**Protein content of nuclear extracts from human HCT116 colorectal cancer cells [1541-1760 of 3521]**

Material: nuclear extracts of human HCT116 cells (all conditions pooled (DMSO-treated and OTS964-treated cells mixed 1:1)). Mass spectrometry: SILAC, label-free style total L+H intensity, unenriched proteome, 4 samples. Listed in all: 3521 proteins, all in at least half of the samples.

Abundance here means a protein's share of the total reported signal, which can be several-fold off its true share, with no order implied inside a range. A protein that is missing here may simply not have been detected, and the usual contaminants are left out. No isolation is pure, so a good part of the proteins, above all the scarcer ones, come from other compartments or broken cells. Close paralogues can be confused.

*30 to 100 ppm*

| Gene | Protein | Annotated in |
| --- | --- | --- |
| ACADSB | Short/branched chain specific acyl-CoA dehydrogenase, mitochondrial | mitochondrion |
| ACAT2 | Acetyl-CoA acetyltransferase, cytosolic | cytoplasm and cytosol |
| ACP1 | Low molecular weight phosphotyrosine protein phosphatase | cytoplasm |
| ADRM1 | Proteasomal ubiquitin receptor ADRM1 | cytoplasm and nucleus |
| AIMP2 | Aminoacyl tRNA synthase complex-interacting multifunctional protein 2 | cytoplasm and cytosol |
| AKAP8L | A-kinase anchor protein 8-like | nucleus and pml body |
| AP3B1 | AP-3 complex subunit beta-1 | cytoplasmic vesicle and clathrin-coated vesicle membrane |
| ARHGAP18 | Rho GTPase-activating protein 18 | cytoplasm |
| ARID1A | AT-rich interactive domain-containing protein 1A | nucleus |
| ARPC5 | Actin-related protein 2/3 complex subunit 5 | cytoplasm and cytoskeleton |
| ATAD2 | ATPase family AAA domain-containing protein 2 | nucleus |
| ATP1B1 | Sodium/potassium-transporting ATPase subunit beta-1 | cell membrane and apical cell membrane |
| CD59 | CD59 glycoprotein | cell membrane and secreted |
| CDK2 | Cyclin-dependent kinase 2 | cytoplasm and cytoskeleton |
| CDK5RAP3 | CDK5 regulatory subunit-associated protein 3 | endoplasmic reticulum and cytoplasm |
| CHAMP1 | Chromosome alignment-maintaining phosphoprotein 1 | nucleus and chromosome |
| CHCHD2/CHCHD2P9 | Coiled-coil-helix-coiled-coil-helix domain-containing protein 2 | nucleus and mitochondrion |
| CHD1 | Chromodomain-helicase-DNA-binding protein 1 | nucleus and cytoplasm |
| CHMP4B | Charged multivesicular body protein 4b | cytoplasm and cytosol |
| CKAP5 | Cytoskeleton-associated protein 5 | cytoplasm and cytoskeleton |
| CLIC4 | Chloride intracellular channel protein 4 | cytoplasm and cytoskeleton |
| CLNS1A | Methylosome subunit pICln | cytoplasm and cytosol |
| CMSS1 | Protein CMSS1 |  |
| CNN3 | Calponin-3 |  |
| CNNM3 | Metal transporter CNNM3 | cell membrane |
| CNP | 2',3'-cyclic-nucleotide 3'-phosphodiesterase | membrane and melanosome |
| CNPY2 | Protein canopy homolog 2 | endoplasmic reticulum |
| COPS8 | COP9 signalosome complex subunit 8 | cytoplasm and nucleus |
| CRYZ | Quinone oxidoreductase | cytoplasm |
| CSNK1A1 | Casein kinase I isoform alpha | cytoplasm and cytoskeleton |
| CTCF | Transcriptional repressor CTCF | nucleus and nucleoplasm |
| CTSD | Cathepsin D | lysosome and melanosome |
| CUL2 | Cullin-2 | nucleus |
| CUL3 | Cullin-3 | nucleus and Golgi |
| CUL7 | Cullin-7 | cytoplasm and cytoskeleton |
| DAD1 | Dolichyl-diphosphooligosaccharide--protein glycosyltransferase subunit DAD1 | endoplasmic reticulum |
| DCAF1 | DDB1- and CUL4-associated factor 1 | cytoplasm and nucleus |
| DCBLD2 | Discoidin, CUB and LCCL domain-containing protein 2 | membrane |
| DCTN1 | Dynactin subunit 1 | cytoplasm and cytoskeleton |
| DCTN2 | Dynactin subunit 2 | cytoplasm and cytoskeleton |
| DHRS7 | Dehydrogenase/reductase SDR family member 7 | endoplasmic reticulum |
| DHX16 | Pre-mRNA-splicing factor ATP-dependent RNA helicase DHX16 | nucleus and nucleoplasm |
| DIAPH1 | Protein diaphanous homolog 1 | cell membrane and cell projection |
| DNAJC9 | DnaJ homolog subfamily C member 9 | nucleus and cytoplasm |
| EDC4 | Enhancer of mRNA-decapping protein 4 | cytoplasm and p-body |
| EDF1 | Endothelial differentiation-related factor 1 | cytoplasm and nucleus |
| EFHD2 | EF-hand domain-containing protein D2 | membrane raft |
| EGFR | Epidermal growth factor receptor | cell membrane and endoplasmic reticulum |
| EHD1 | EH domain-containing protein 1 | recycling endosome membrane and early endosome membrane |
| EIF2A | Eukaryotic translation initiation factor 2A |  |
| EIF4A2 | Eukaryotic initiation factor 4A-II |  |
| EMC1 | ER membrane protein complex subunit 1 | endoplasmic reticulum |
| EMSY | BRCA2-interacting transcriptional repressor EMSY | nucleus |
| ERO1A | ERO1-like protein alpha | endoplasmic reticulum and Golgi |
| ERP44 | Endoplasmic reticulum resident protein 44 | endoplasmic reticulum |
| FBXO2 | F-box only protein 2 | cytoplasm and microsome membrane |
| FKBP2 | Peptidyl-prolyl cis-trans isomerase FKBP2 | endoplasmic reticulum |
| FKBP8 | Peptidyl-prolyl cis-trans isomerase FKBP8 | mitochondrion |
| GIT1 | ARF GTPase-activating protein GIT1 | cytoplasm and synapse |
| GLOD4 | Glyoxalase domain-containing protein 4 | mitochondrion |
| GNG12 | Guanine nucleotide-binding protein G(I)/G(S)/G(O) subunit gamma-12 | cell membrane |
| HELLS | Lymphoid-specific helicase | nucleus |
| HIBADH | 3-hydroxyisobutyrate dehydrogenase, mitochondrial | mitochondrion |
| HIBCH | 3-hydroxyisobutyryl-CoA hydrolase, mitochondrial | mitochondrion |
| IDI1 | Isopentenyl-diphosphate Delta-isomerase 1 | peroxisome |
| ILKAP | Integrin-linked kinase-associated serine/threonine phosphatase 2C | cytoplasm |
| IRF2BPL | Probable E3 ubiquitin-protein ligase IRF2BPL | nucleus |
| KPNA4 | Importin subunit alpha-3 | cytoplasm and nucleus |
| KRI1 | Protein KRI1 homolog |  |
| LAD1 | Ladinin-1 | secreted and extracellular space |
| LPCAT1 | Lysophosphatidylcholine acyltransferase 1 | endoplasmic reticulum and Golgi |
| LSM5 | U6 snRNA-associated Sm-like protein LSm5 | nucleus |
| LSM6 | U6 snRNA-associated Sm-like protein LSm6 | cytoplasm and nucleus |
| LSS | Lanosterol synthase | endoplasmic reticulum |
| MACROD1 | ADP-ribose glycohydrolase MACROD1 | nucleus |
| MAPK1 | Mitogen-activated protein kinase 1 | cytoplasm and cytoskeleton |
| MARCKS | Myristoylated alanine-rich C-kinase substrate | cell membrane and cytoplasm |
| MCAT | Malonyl-CoA-acyl carrier protein transacylase, mitochondrial | mitochondrion |
| MDN1 | Midasin | nucleus and nucleolus |
| ME1 | NADP-dependent malic enzyme | cytoplasm |
| MICOS13 | MICOS complex subunit MIC13 | mitochondrion |
| MMS19 | MMS19 nucleotide excision repair protein homolog | nucleus and cytoplasm |
| MORF4L1 | Mortality factor 4-like protein 1 | nucleus |
| MOV10 | Helicase MOV-10 | cytoplasm and p-body |
| MRM3 | rRNA methyltransferase 3, mitochondrial | mitochondrion |
| MRPL14 | Large ribosomal subunit protein uL14m | mitochondrion |
| MRPL21 | Large ribosomal subunit protein bL21m | mitochondrion |
| MRPL24 | Large ribosomal subunit protein uL24m | mitochondrion |
| MRPL28 | Large ribosomal subunit protein bL28m | mitochondrion |
| MRPL48 | Large ribosomal subunit protein mL48 | mitochondrion |
| MRPL49 | Large ribosomal subunit protein mL49 | mitochondrion |
| MRPL53 | Large ribosomal subunit protein mL53 | mitochondrion |
| MRPL9 | Large ribosomal subunit protein bL9m | mitochondrion |
| MRPS10 | Small ribosomal subunit protein uS10m | mitochondrion |
| MRPS17 | Small ribosomal subunit protein uS17m | mitochondrion |
| MRPS18A | Large ribosomal subunit protein mL66 | mitochondrion |
| MRPS26 | Small ribosomal subunit protein mS26 | mitochondrion |
| MRPS28 | Small ribosomal subunit protein bS1m | mitochondrion |
| MTX1 | Metaxin-1 | membrane and mitochondrion |
| MYH10 | Myosin-10 | cell projection and lamellipodium |
| NDUFA12 | NADH dehydrogenase [ubiquinone] 1 alpha subcomplex subunit 12 | mitochondrion |
| NDUFA2 | NADH dehydrogenase [ubiquinone] 1 alpha subcomplex subunit 2 | mitochondrion |
| NDUFA3 | NADH dehydrogenase [ubiquinone] 1 alpha subcomplex subunit 3 | mitochondrion |
| NDUFA7 | NADH dehydrogenase [ubiquinone] 1 alpha subcomplex subunit 7 | mitochondrion |
| NDUFB3 | NADH dehydrogenase [ubiquinone] 1 beta subcomplex subunit 3 | mitochondrion |
| NDUFS4 | NADH dehydrogenase [ubiquinone] iron-sulfur protein 4, mitochondrial | mitochondrion |
| NDUFS6 | NADH dehydrogenase [ubiquinone] iron-sulfur protein 6, mitochondrial | mitochondrion |
| NELFB | Negative elongation factor B | nucleus |
| NIPSNAP2 | Protein NipSnap homolog 2 | mitochondrion |
| NLE1 | Notchless protein homolog 1 | nucleus and nucleolus |
| NOP10 | H/ACA ribonucleoprotein complex subunit 3 | nucleus and nucleolus |
| NOP9 | Nucleolar protein 9 |  |
| NPTN | Neuroplastin | cell membrane and postsynaptic density |
| NRAS | GTPase NRas | cell membrane and Golgi |
| NT5DC2 | 5'-nucleotidase domain-containing protein 2 | cytoplasm |
| NT5E | 5'-nucleotidase | cell membrane |
| NUP188 | Nucleoporin NUP188 | nucleus and nuclear pore complex |
| NUP214 | Nuclear pore complex protein Nup214 | nucleus and nuclear pore complex |
| NUP37 | Nucleoporin Nup37 | chromosome and centromere |
| NUP43 | Nucleoporin Nup43 | chromosome and centromere |
| NUP58 | Nucleoporin p58/p45 | nucleus and nuclear pore complex |
| NXF1 | Nuclear RNA export factor 1 | nucleus and nucleoplasm |
| OCIAD2 | OCIA domain-containing protein 2 | endosome and mitochondrion |
| OGA | Protein O-GlcNAcase | nucleus and cytoplasm |
| OGT | UDP-N-acetylglucosamine--peptide N-acetylglucosaminyltransferase 110 kDa subunit | nucleus and cytoplasm |
| OPA1 | Dynamin-like GTPase OPA1, mitochondrial | mitochondrion |
| ORC4 | Origin recognition complex subunit 4 | nucleus |
| OSTC | Oligosaccharyltransferase complex subunit OSTC | endoplasmic reticulum and membrane |
| PAK1IP1 | p21-activated protein kinase-interacting protein 1 | nucleus and nucleolus |
| PCYOX1 | Prenylcysteine oxidase 1 | lysosome |
| PDE12 | 2',5'-phosphodiesterase 12 | mitochondrion |
| PEX14 | Peroxisomal membrane protein PEX14 | peroxisome |
| PFDN5 | Prefoldin subunit 5 | nucleus and cytoplasm |
| PFDN6 | Prefoldin subunit 6 |  |
| PFKL | ATP-dependent 6-phosphofructokinase, liver type | cytoplasm |
| PFN2 | Profilin-2 | cytoplasm and cytoskeleton |
| PLCB3 | 1-phosphatidylinositol 4,5-bisphosphate phosphodiesterase beta-3 | cytoplasm and membrane |
| POLDIP3 | Polymerase delta-interacting protein 3 | nucleus and cytoplasm |
| POLR1A | DNA-directed RNA polymerase I subunit RPA1 | nucleus and nucleolus |
| POLR1E | DNA-directed RNA polymerase I subunit RPA49 | nucleus and nucleolus |
| PPIL4 | Peptidyl-prolyl cis-trans isomerase-like 4 | nucleus |
| PPP1CC | Serine/threonine-protein phosphatase PP1-gamma catalytic subunit | cytoplasm and nucleus |
| PPP1R8 | Nuclear inhibitor of protein phosphatase 1 | nucleus and cytoplasm |
| PPP1R9B | Neurabin-2 | cytoplasm and cytoskeleton |
| PPP5C | Serine/threonine-protein phosphatase 5 | nucleus and cytoplasm |
| PREP | Prolyl endopeptidase | cytoplasm |
| PRKACA | cAMP-dependent protein kinase catalytic subunit alpha | cytoplasm and cell membrane |
| PRPF38A | Pre-mRNA-splicing factor 38A | nucleus |
| PRPS1 | Ribose-phosphate pyrophosphokinase 1 |  |
| PTBP3 | Polypyrimidine tract-binding protein 3 |  |
| PTGES2 | Prostaglandin E synthase 2 | Golgi and cytoplasm |
| PTPN2 | Tyrosine-protein phosphatase non-receptor type 2 | endoplasmic reticulum and nucleus |
| RBBP5 | Retinoblastoma-binding protein 5 | nucleus |
| RBP1 | Retinol-binding protein 1 | cytoplasm and lipid droplet |
| REEP5 | Receptor expression-enhancing protein 5 | endoplasmic reticulum and sarcoplasmic reticulum membrane |
| RHOG | Rho-related GTP-binding protein RhoG | cell membrane |
| RIF1 | Telomere-associated protein RIF1 | nucleus and chromosome |
| RPP40 | Ribonuclease P protein subunit p40 | nucleus and nucleolus |
| RRAS2 | Ras-related protein R-Ras2 | cell membrane and Golgi |
| RRP7A | Ribosomal RNA-processing protein 7 homolog A | nucleus and nucleolus |
| SCO1 | Protein SCO1 homolog, mitochondrial | mitochondrion |
| SCRIB | Protein scribble homolog | cell membrane and cell junction |
| SDAD1 | Protein SDA1 homolog | nucleus and nucleolus |
| SFXN3 | Sideroflexin-3 | mitochondrion |
| SGTA | Small glutamine-rich tetratricopeptide repeat-containing protein alpha | cytoplasm and nucleus |
| SMARCB1 | SWI/SNF-related matrix-associated actin-dependent regulator of chromatin subfamily B member 1 | nucleus |
| SMPD4 | Sphingomyelin phosphodiesterase 4 | endoplasmic reticulum and Golgi |
| SPR | Sepiapterin reductase | cytoplasm |
| SQSTM1 | Sequestosome-1 | cytoplasmic vesicle and autophagosome |
| SREK1 | Splicing regulatory glutamine/lysine-rich protein 1 | nucleus |
| SRSF5 | Serine/arginine-rich splicing factor 5 | nucleus |
| SSR3 | Translocon-associated protein subunit gamma | endoplasmic reticulum |
| ST14 | Suppressor of tumorigenicity 14 protein | membrane |
| STAU1 | Double-stranded RNA-binding protein Staufen homolog 1 | cytoplasm and rough endoplasmic reticulum |
| SUPT5H | Transcription elongation factor SPT5 | nucleus |
| SUPT6H | Transcription elongation factor SPT6 | nucleus |
| SUPV3L1 | ATP-dependent RNA helicase SUPV3L1, mitochondrial | nucleus and mitochondrion |
| SURF4 | Surfeit locus protein 4 | endoplasmic reticulum and Golgi |
| SURF6 | Surfeit locus protein 6 | nucleus and nucleoplasm |
| TACO1 | Translational activator of cytochrome c oxidase 1 | mitochondrion |
| TBL1XR1 | F-box-like/WD repeat-containing protein TBL1XR1 | nucleus |
| TERF2IP | Telomeric repeat-binding factor 2-interacting protein 1 | nucleus and cytoplasm |
| TEX10 | Testis-expressed protein 10 | nucleus and nucleoplasm |
| TFG | Protein TFG | endoplasmic reticulum |
| THOP1 | Thimet oligopeptidase | cytoplasm |
| TJP1 | Tight junction protein 1 | cell membrane and cell junction |
| TM9SF3 | Transmembrane 9 superfamily member 3 | membrane |
| TM9SF4 | Transmembrane 9 superfamily member 4 | membrane and Golgi |
| TMA7/TMA7B | Translation machinery-associated protein 7 |  |
| TMCO1 | Calcium load-activated calcium channel | endoplasmic reticulum and Golgi |
| TMEM63B | Mechanosensitive cation channel TMEM63B | cell membrane and endoplasmic reticulum |
| TMEM70 | Transmembrane protein 70, mitochondrial | mitochondrion |
| TMOD3 | Tropomodulin-3 | cytoplasm and cytoskeleton |
| TPD52 | Tumor protein D52 |  |
| TRIR | Telomerase RNA component interacting RNase |  |
| TRMT1 | tRNA (guanine(26)-N(2))-dimethyltransferase | mitochondrion and nucleus |
| TRMT112 | Multifunctional methyltransferase subunit TRM112-like protein | nucleus and nucleoplasm |
| TUBG1/TUBG2 | Tubulin gamma-1 chain | cytoplasm and cytoskeleton |
| UBE2K | Ubiquitin-conjugating enzyme E2 K | cytoplasm |
| UBR4 | E3 ubiquitin-protein ligase UBR4 | cytoplasm and cytoskeleton |
| UBXN4 | UBX domain-containing protein 4 | endoplasmic reticulum and nucleus |
| UFD1 | Ubiquitin recognition factor in ER-associated degradation protein 1 | nucleus and cytoplasm |
| UFL1 | E3 UFM1-protein ligase 1 | endoplasmic reticulum and cytoplasm |
| UFM1 | Ubiquitin-fold modifier 1 | nucleus and cytoplasm |
| UGGT1 | UDP-glucose:glycoprotein glucosyltransferase 1 | endoplasmic reticulum |
| UMPS | Uridine 5'-monophosphate synthase |  |
| UNC45A | Protein unc-45 homolog A | cytoplasm and perinuclear region |
| URB1 | Nucleolar pre-ribosomal-associated protein 1 | nucleus and nucleolus |
| UTP3 | Something about silencing protein 10 | nucleus and nucleolus |
| VAMP3 | Vesicle-associated membrane protein 3 | early endosome membrane and recycling endosome membrane |
| VASP | Vasodilator-stimulated phosphoprotein | cytoplasm and cytoskeleton |
| VBP1 | Prefoldin subunit 3 | cytoplasm and nucleus |
| VIRMA | Protein virilizer homolog | nucleus and nucleoplasm |
| WDR18 | WD repeat-containing protein 18 | nucleus and nucleolus |
| WRNIP1 | ATPase WRNIP1 | nucleus and cytoplasm |
| XPNPEP1 | Xaa-Pro aminopeptidase 1 | cytoplasm and cytosol |
| YY1 | Transcriptional repressor protein YY1 | nucleus |
| ZNF276 | Zinc finger protein 276 | nucleus and chromosome |
| ZNF638 | Zinc finger protein 638 | nucleus |
| ZRANB2 | Zinc finger Ran-binding domain-containing protein 2 | nucleus |